## tnt-2, TropoNin T, Caenorhabditis elegans [Q7Z072]

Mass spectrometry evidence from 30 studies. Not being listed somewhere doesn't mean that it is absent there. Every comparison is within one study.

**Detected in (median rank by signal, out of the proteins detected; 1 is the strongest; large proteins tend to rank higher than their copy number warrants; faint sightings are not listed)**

- whole organism; #110 of 3800 (7 studies, 18 to 220)
- whole body; #180 of 3300 (6 studies, 150 to 710)
- L4 larva; #160 of 1700 (1 study)
- dauer larva; #250 of 3100 (1 study)
- whole animal; #350 of 4700 (4 studies, 160 to 660)
- adult worm; #250 of 2100 (1 study)
- young adult; #390 of 3000 (4 studies, 140 to 580)
- whole worm; #520 of 1400 (1 study)
- larva; #890 of 3300 (1 study)

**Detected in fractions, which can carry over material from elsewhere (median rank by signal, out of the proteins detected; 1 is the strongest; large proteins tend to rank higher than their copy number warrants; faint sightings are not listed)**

- larva, soluble fraction; #160 of 790 (1 study)
- whole animal, polysomes; #420 of 2900 (1 study)
- whole-animal lysate, soluble fraction; #950 of 4000 (1 study)

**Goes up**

- whole L1 larvae of Caenorhabditis elegans (wild type N2); UV-B (60 mJ/cm2, 6 h) vs mock treatment: 1.6x (n=5)
- whole L1 larvae of Caenorhabditis elegans lin-52(n771) mutants; UV-B (60 mJ/cm2, 6 h) vs mock treatment: 1.6x (n=5)
- soluble fraction of lysate from non-synchronized hsp-17 deletion Caenorhabditis elegans heated at 37 °C; added Sip1 vs no added chaperone: 1.6x (n=4)
- whole adult C. elegans worms; day 5 vs day 1 of adulthood, wild type: 1.6x (n=4)
- whole adult C. elegans worms; daf-2(e1370) vs wild type, both at day 15 of adulthood: 2x (n=4)

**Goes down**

- whole daf-2(e1370) mutant Caenorhabditis elegans larvae; L3 larvae (exiting dauer) vs dauer larvae: 7.7x (n=3)
- whole Caenorhabditis elegans worms; ufd-3 mutant vs wild type: 1.5x (n=3)

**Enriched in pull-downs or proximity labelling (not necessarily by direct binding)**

- immunoprecipitates from wild-type Caenorhabditis elegans at day 5 of adulthood; anti-Lys48-linked polyubiquitin IP vs anti-FLAG control IP: 7.6x (n=3)
- streptavidin pull-downs from L4-stage Caenorhabditis elegans worms grown on OP50 with biotin at 25 C; MSTR-1::TurboID pull-down vs wild-type N2 (no TurboID): 7.5x (n=3)
- streptavidin pull-downs from whole-worm lysates of Caenorhabditis elegans; SUTU-7::TurboID pull-down vs rab-3 promoter TurboID control pull-down: 3x (n=3)